== 25-Hydroxycholesterol ==

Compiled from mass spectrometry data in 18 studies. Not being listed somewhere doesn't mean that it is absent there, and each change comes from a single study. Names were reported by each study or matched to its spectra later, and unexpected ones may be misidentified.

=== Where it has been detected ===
• blood plasma (Homo sapiens)  3 studies
• blood serum (Homo sapiens)  2 studies
• eggs (Aedes albopictus)  1 study
• pancreas (Homo sapiens)  1 study
• sputum (Homo sapiens)  1 study
• pancreatic cyst fluid (Homo sapiens)  1 study
• BeWo cells (Homo sapiens)  1 study
• pluripotent stem cells (Homo sapiens)  1 study
• induced neurons (Homo sapiens)  1 study
• liver (Homo sapiens)  1 study
• blood (Homo sapiens)  1 study
• amniotic fluid (Homo sapiens)  1 study
• glioblastoma neurospheres (Mus musculus)  1 study
• RAW264.7 cells (Mus musculus)  1 study
• blood serum (Mus musculus)  1 study
• blood serum (Mus musculus with Bacteroides thetaiotaomicron with Collinsella aerofaciens with Eubacterium rectale with Parabacteroides distasonis with Edwardsiella tarda)  1 study
• blood serum (Mus musculus with Bacteroides thetaiotaomicron)  1 study
• blood serum (Mus musculus with Clostridium sporogenes)  1 study
• hypothalamus neurons (Mus musculus)  1 study
• blood plasma (Rattus norvegicus)  1 study
• gastrocnemius muscle (Rattus norvegicus)  1 study
• kidney (Rattus norvegicus)  1 study

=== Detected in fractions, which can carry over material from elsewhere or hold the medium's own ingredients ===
• BeWo cells, culture medium (Homo sapiens)  1 study
• RAW264.7 cells, mitochondria (Mus musculus)  1 study
• RAW264.7 cells, nucleus (Mus musculus)  1 study
• RAW264.7 cells, plasma membrane (Mus musculus)  1 study

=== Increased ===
• high cholesterol/high fat diet vs normal diet, both Ldlr knockout [thioglycollate-elicited peritoneal macrophages of male mice]: 2.3-fold (n=9)
• Ldlr knockout vs wild type, both on high cholesterol/high fat diet [thioglycollate-elicited peritoneal macrophages of male mice]: 2-fold (n=9)